**Zymomonas mobilis Response regulator receiver protein (ZMO0079)**

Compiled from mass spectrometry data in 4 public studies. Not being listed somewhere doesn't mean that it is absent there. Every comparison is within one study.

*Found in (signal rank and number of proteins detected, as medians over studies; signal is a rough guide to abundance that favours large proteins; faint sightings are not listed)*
cultured cells [#980 of 1600 (4 studies, 970 to 1000)]

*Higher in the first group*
cellobiose-adapted growth vs glucose growth, in extracellular fraction (culture supernatant) of Zymomonas mobilis ZM4 expressing Caulobacter crescentus glycosyl hydrolase GH3: 2.3x (n=3)
sucrose-adapted growth vs glucose growth, in extracellular fraction (culture supernatant) of Zymomonas mobilis ZM4 expressing Caulobacter crescentus glycosyl hydrolase GH3: 2.7x (n=3)
50% hydrolysate vs minimal medium, in Zymomonas mobilis ZM4 cultures grown anaerobically: 2x (n=3)
100% hydrolysate vs minimal medium, in Zymomonas mobilis ZM4 cultures grown anaerobically: 2.7x (n=3)

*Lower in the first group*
ammonium-limited shift to N2 fixation (2 h) vs ammonium-replete control at 2 h, in anaerobic minimal-medium cultures of Zymomonas mobilis ZM4 grown on glucose: 1.9x (n=2)
6 h vs first sample during ammonium-limited shift to N2 fixation, in anaerobic minimal-medium cultures of Zymomonas mobilis ZM4 grown on glucose: 1.7x (n=3)